# Homo sapiens Geranylgeranyl transferase type-1 subunit beta (PGGT1B) (entries 1 to 204 of 408)

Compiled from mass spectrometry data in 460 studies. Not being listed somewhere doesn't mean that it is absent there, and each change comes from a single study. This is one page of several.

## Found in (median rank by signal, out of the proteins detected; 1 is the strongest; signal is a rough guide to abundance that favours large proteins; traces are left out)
- iPSC-derived midbrain progenitor cells: no. 1200 of 6700 (1 study)
- 2-cell embryo: no. 1500 of 6100 (1 study)
- colon cancer cells: no. 1600 of 6100 (1 study)
- choroid plexus organoids: no. 1800 of 6300 (1 study)
- synovial membrane: no. 1900 of 7000 (1 study)
- exocrine pancreas: no. 1800 of 5800 (2 studies, 1100 to 2500)
- colorectal tumor: no. 2500 of 10000 (1 study)
- nasal mucosa: no. 1600 of 4000 (1 study)
- patient-derived tumoroids: no. 2100 of 6600 (1 study)
- lymphoma cell lines: no. 2500 of 9100 (1 study)
- urothelial cells: no. 2200 of 7500 (1 study)
- germinal vesicle oocytes: no. 2000 of 6000 (1 study)
- pancreatic islets: no. 2000 of 5800 (2 studies, 1100 to 2900)
- nasal epithelium ALI culture: no. 1700 of 4300 (1 study)
- tear fluid: no. 1500 of 3100 (4 studies, 1300 to 1600)
- chronic lymphocytic leukemia cells: no. 1600 of 3800 (3 studies, 1400 to 2200)
- neutrophils: no. 1700 of 3900 (2 studies, 1100 to 2300)
- IMR-90 cells: no. 2300 of 7500 (1 study)
- urothelial cells (Homo sapiens with BK polyomavirus): no. 2300 of 7500 (1 study)
- nasal epithelium ALI culture (Homo sapiens with Severe acute respiratory syndrome coronavirus 2): no. 1800 of 4300 (1 study)
- soleus muscle: no. 1900 of 4700 (2 studies, 1400 to 2400)
- liver endothelial cells: no. 2500 of 8400 (1 study)
- MV4-11 cells: no. 2300 of 7000 (4 studies, 2100 to 3300)
- skin-derived mast cells: no. 1800 of 4100 (1 study)
- blood outgrowth endothelial cells: no. 2600 of 8300 (1 study)
- aortic endothelial cells: no. 2600 of 8600 (1 study)
- H460 cells: no. 2300 of 6500 (1 study)
- pleura: no. 2100 of 5500 (1 study)
- H441 cells: no. 2500 of 7700 (2 studies, 1800 to 3200)
- RCC4 cells: no. 2200 of 6300 (1 study)
- brain organoids (Homo sapiens with Oropouche virus): no. 2100 of 5200 (1 study)
- SW1463 cells: no. 2600 of 8600 (1 study)
- articular chondrocytes: no. 2400 of 7200 (1 study)
- cardiac endothelial cells: no. 2600 of 8400 (1 study)
- lung endothelial cells: no. 2700 of 8500 (1 study)
- T cells: no. 2100 of 5100 (3 studies, 2000 to 3000)
- kidney endothelial cells: no. 2700 of 8500 (1 study)
- microglia: no. 2500 of 7200 (1 study)
- MEG-01 cells: no. 2600 of 7400 (1 study)
- low-grade serous ovarian carcinoma cell lines: no. 2200 of 5500 (1 study)
- sperm: no. 2100 of 5000 (3 studies, 2100 to 2500)
- MUTZ-3 cells: no. 1900 of 4200 (1 study)
- brain: no. 2400 of 6300 (1 study)
- jejunal mucosa: no. 2400 of 6400 (1 study)
- brain endothelial cells: no. 2800 of 8500 (1 study)
- jejunal enterocytes: no. 2400 of 6200 (1 study)
- Flp-In 293 cells: no. 2700 of 7700 (1 study)
- macrophages: no. 1800 of 3600 (2 studies, 1500 to 2200)
- NB1 cells: no. 2800 of 8300 (2 studies, 2600 to 3100)
- renal proximal tubular epithelial cells (Homo sapiens with BK polyomavirus): no. 2700 of 7500 (1 study)
- prostate cancer cells: no. 3100 of 9600 (1 study)
- prostate tumor orthograft (Homo sapiens with Mus musculus): no. 1800 of 3100 (1 study)
- iPSC-derived macrophages: no. 2300 of 5300 (3 studies, 2100 to 4200)
- subcutaneous adipose tissue: no. 2100 of 3900 (1 study)
- peripheral blood mononuclear cells: no. 2600 of 5900 (3 studies, 1900 to 3100)
- T47D cells: no. 2600 of 6400 (2 studies, 2500 to 2800)
- renal proximal tubular epithelial cells: no. 2900 of 7500 (1 study)
- liver metastasis: no. 2800 of 7000 (1 study)
- intermediate monocytes: no. 2100 of 4100 (1 study)
- gingival fibroblasts (Homo sapiens with Human alphaherpesvirus 1): no. 2400 of 5200 (1 study)
- OV81.2 cells: no. 2800 of 7200 (1 study)
- limbal epithelial stem cells: no. 2100 of 4100 (1 study)
- MIA PaCa-2 cells: no. 2800 of 6900 (4 studies, 2700 to 3000)
- jejunal enteroids: no. 2800 of 6700 (1 study)
- mobilized peripheral blood CD34+ cells: no. 3100 of 8300 (1 study)
- HUVEC: no. 3100 of 8500 (3 studies, 2600 to 3800)
- hepatic progenitor cells: no. 2000 of 3400 (1 study)
- differentiated neural progenitor cells: no. 2600 of 5900 (1 study)
- blood neutrophils: no. 2100 of 3900 (4 studies, 730 to 2500)
- LNCaP cells: no. 2800 of 6400 (4 studies, 1900 to 4000)
- BE(2)-C cells: no. 3000 of 7400 (1 study)
- PC-3 cells: no. 3100 of 8300 (2 studies, 2300 to 3900)
- white matter: no. 2900 of 6900 (1 study)
- MOLM-13 cells: no. 3000 of 7600 (2 studies, 2900 to 3100)
- MFM223 and MDA-MB-231 cells: no. 2900 of 6900 (1 study)
- LNCaP AI cells: no. 2800 of 6700 (1 study)
- placenta barrier model: no. 2900 of 7000 (1 study)
- kidney tubular epithelial cells: no. 3300 of 9200 (1 study)
- thoracic aorta: no. 2900 of 6800 (1 study)
- KBM-7 cells: no. 3000 of 7500 (1 study)
- Hep3B2.1-7 cells: no. 2800 of 6600 (1 study)
- iPSC-derived microglia: no. 2800 of 6500 (3 studies, 2100 to 4000)
- lung: no. 3000 of 7300 (4 studies, 2100 to 3400)
- Jurkat cells: no. 3000 of 7500 (9 studies, middle half 2800 to 3300)
- umbilical vein endothelial cells: no. 2800 of 6200 (2 studies, 2100 to 3400)
- iPSC-derived astrocytes (Homo sapiens with JC polyomavirus): no. 3100 of 7600 (1 study)
- DLD-1 cells: no. 2900 of 6600 (5 studies, 2400 to 3900)
- frontal cortex: no. 2600 of 5500 (2 studies)
- intestinal organoid monolayers (Homo sapiens with microbial community): no. 2800 of 6300 (1 study)
- H1299 cells: no. 3100 of 7500 (2 studies, 2200 to 4000)
- leukemic stem/progenitor cells: no. 3200 of 7800 (1 study)
- Burkitt lymphoma tumor: no. 2500 of 4900 (1 study)
- CHME3 cells: no. 2200 of 3800 (1 study)
- THP-1 macrophages (Homo sapiens with Vaccinia virus): no. 3000 of 7200 (1 study)
- CD8+ CAR-T cells: no. 2900 of 6400 (1 study)
- kidney: no. 2700 of 5400 (2 studies, 2300 to 3000)
- monocyte-derived macrophages: no. 2800 of 5800 (3 studies, 2500 to 3100)
- Calu-3 cells (Homo sapiens with Severe acute respiratory syndrome coronavirus 2): no. 3200 of 7500 (2 studies, 3000 to 3300)
- AML cells: no. 2900 of 6300 (2 studies, 2400 to 3400)
- SiHa cells (Homo sapiens with Human papillomavirus type 16): no. 2300 of 3900 (1 study)
- THP-1 macrophages: no. 2700 of 5500 (6 studies, 2000 to 3100)
- SEM cells: no. 3300 of 8100 (1 study)
- MM.1S cells: no. 3000 of 6800 (5 studies, 1900 to 3300)
- T-REx-293 cells: no. 3100 of 7100 (2 studies, 2700 to 3500)
- skin: no. 2700 of 5200 (3 studies, 2000 to 3600)
- SKM-1 cells: no. 2900 of 6000 (1 study)
- cancer cell lines: no. 3200 of 7300 (1 study)
- left ventricle: no. 2900 of 6100 (2 studies, 2400 to 3400)
- cerebral organoids: no. 3200 of 7500 (3 studies, 2200 to 5200)
- SNU-423 cells: no. 3000 of 6600 (1 study)
- prostate cancer organoids: no. 3100 of 7100 (1 study)
- melanoma: no. 3200 of 7300 (3 studies, 1900 to 3300)
- GP2d cells: no. 3100 of 6700 (1 study)
- Ewing sarcoma cells: no. 3200 of 7300 (1 study)
- skin mast cells: no. 2000 of 2900 (1 study)
- RS4;11 cells: no. 2900 of 5800 (1 study)
- SNU-C5 cells (Homo sapiens with Escherichia coli): no. 3600 of 9100 (1 study)
- myocardium: no. 3000 of 6000 (1 study)
- hepatocytes: no. 2100 of 3000 (1 study)
- pericytes: no. 3100 of 6500 (1 study)
- pancreatic neuroendocrine neoplasm: no. 3200 of 7000 (1 study)
- JeKo-1 cells: no. 2900 of 5500 (1 study)
- glioblastoma cells: no. 3300 of 7200 (3 studies, 2100 to 4900)
- WM239A cells: no. 3200 of 7200 (1 study)
- breast: no. 3100 of 6600 (2 studies, 3100 to 3200)
- Ramos cells: no. 2900 of 5500 (4 studies, 2300 to 3000)
- memory T cells: no. 2900 of 5500 (1 study)
- 22Rv1 cells: no. 3200 of 7000 (2 studies, 3100 to 3400)
- CD4+CCR6+ T cells: no. 2700 of 5000 (1 study)
- HT-29 cells: no. 3800 of 9400 (2 studies, 3600 to 3900)
- hippocampus: no. 2800 of 5300 (1 study)
- PSN1 cells: no. 3700 of 8900 (1 study)
- OCI-AML3 cells: no. 2800 of 5100 (2 studies, 2500 to 3100)
- SK-N-BE(2) cells: no. 3400 of 7600 (1 study)
- granulosa cells: no. 3000 of 5700 (1 study)
- NCI-H1568 cells: no. 3300 of 7200 (1 study)
- SNU-C5 cells: no. 3500 of 8000 (1 study)
- A549-hACE2 cells: no. 3200 of 6700 (1 study)
- cervical squamous cell carcinoma cells: no. 3100 of 6300 (1 study)
- SH-SY5Y cells: no. 3700 of 8600 (8 studies, middle half 3500 to 3800)
- substantia nigra: no. 2900 of 5200 (1 study)
- LS180 cells: no. 4100 of 11000 (1 study)
- rectal cancer: no. 2500 of 4000 (1 study)
- HEK293 Flp-In cells: no. 3600 of 8400 (1 study)
- pericytes (Homo sapiens with Severe acute respiratory syndrome coronavirus 2): no. 3200 of 6500 (1 study)
- OVCAR-3 cells: no. 3700 of 8700 (2 studies, 2300 to 5100)
- A549-hACE2 cells (Homo sapiens with Severe acute respiratory syndrome coronavirus 2): no. 3300 of 6700 (1 study)
- pancreas: no. 3200 of 6300 (2 studies, 3100 to 3200)
- embryonic stem cells: no. 3600 of 8100 (4 studies, 2900 to 4500)
- pericytes (Homo sapiens with Human immunodeficiency virus 1 with Severe acute respiratory syndrome coronavirus 2): no. 3200 of 6500 (1 study)
- skin organoid epidermis: no. 3400 of 7100 (1 study)
- GSC456 glioblastoma stem cells: no. 3400 of 7000 (1 study)
- OCI-Ly1 cells: no. 3600 of 7900 (1 study)
- HEK293T cells: no. 3500 of 7500 (14 studies, middle half 3000 to 4400)
- UM-UC-3 cells: no. 2900 of 5200 (1 study)
- 293T cells: no. 3600 of 7600 (1 study)
- EOL-1 cells: no. 3100 of 5900 (1 study)
- Ewing sarcoma xenograft tumors (Homo sapiens with Mus musculus): no. 3100 of 5600 (1 study)
- PANC-1 cells: no. 3800 of 8600 (1 study)
- 293T cells (Homo sapiens with Severe acute respiratory syndrome coronavirus 2): no. 3600 of 7600 (1 study)
- bronchial epithelial cells (Homo sapiens with Severe acute respiratory syndrome coronavirus 2): no. 3000 of 5400 (1 study)
- Mono-Mac-6 cells: no. 3200 of 6000 (1 study)
- SIG-M5 cells: no. 3200 of 5800 (1 study)
- monocyte-derived mature dendritic cells (Homo sapiens with Human alphaherpesvirus 2): no. 2600 of 3800 (1 study)
- anterior lens capsule: no. 3100 of 5500 (1 study)
- Flp-In T-REx 293 cells: no. 3800 of 8300 (1 study)
- pelvis bone marrow: no. 3100 of 5500 (1 study)
- pluripotent stem cells: no. 3100 of 5600 (1 study)
- BT-549 cells: no. 3500 of 7200 (2 studies, 3100 to 4000)
- HEK293 cells: no. 3500 of 7200 (22 studies, middle half 2800 to 4400)
- LX-2 cells: no. 3600 of 7300 (2 studies, 2600 to 4500)
- SK-MEL-147 cells: no. 3700 of 8000 (1 study)
- NIH:OVCAR-3 cells: no. 2900 of 4900 (1 study)
- kidney tubules: no. 3000 of 5000 (1 study)
- CD4+ CAR-T cells: no. 3000 of 5100 (1 study)
- OVCAR-8 cells: no. 3300 of 6000 (1 study)
- ML-2 cells: no. 3200 of 5800 (1 study)
- Ishikawa cells: no. 3500 of 6800 (1 study)
- SKOV3-IP1 cells: no. 3300 of 6300 (1 study)
- PL-21 cells: no. 3200 of 5700 (1 study)
- transplanted colon organoids: no. 3500 of 6700 (1 study)
- SaOS-2 cells: no. 3100 of 5400 (2 studies, 2400 to 3800)
- colon goblet cells: no. 3500 of 6800 (1 study)
- SUM159PT cells: no. 3400 of 6400 (3 studies, 2700 to 4400)
- U1 cells (Homo sapiens with Human immunodeficiency virus 1): no. 3400 of 6400 (1 study)
- ME-1 cells: no. 3200 of 5800 (1 study)
- U2OS cells: no. 4000 of 8700 (3 studies, 3900 to 4100)
- primary hepatocytes: no. 3100 of 5400 (2 studies, 2300 to 4000)
- A673 cells: no. 3400 of 6300 (1 study)
- midbrain organoids: no. 3400 of 6300 (1 study)
- HPAF-II cells: no. 3000 of 4900 (1 study)
- MCF10A cells: no. 3700 of 7400 (3 studies, 2900 to 5000)
- iPSC-derived dopaminergic neurons: no. 4000 of 8800 (1 study)
- breast tumor: no. 3200 of 5800 (2 studies, 3100 to 3400)
- THP-1 cells (Homo sapiens with Semliki Forest virus): no. 3000 of 4900 (1 study)
- monocyte-derived mature dendritic cells: no. 2700 of 3800 (1 study)
- CA1 region of hippocampus: no. 3100 of 5300 (1 study)
- Huh7 cells (Homo sapiens with Severe acute respiratory syndrome coronavirus 2): no. 3700 of 7600 (1 study)
- K562 cells: no. 3600 of 7000 (15 studies, middle half 2900 to 3800)
- mature monocyte-derived dendritic cells (Homo sapiens with human herpesvirus 1): no. 2600 of 3800 (1 study)
- VCaP cells: no. 3600 of 7100 (1 study)
- heart: no. 2800 of 4200 (1 study)
- A2780 cells: no. 3800 of 7600 (2 studies, 2500 to 5000)
- LS1034 cells: no. 3800 of 7900 (1 study)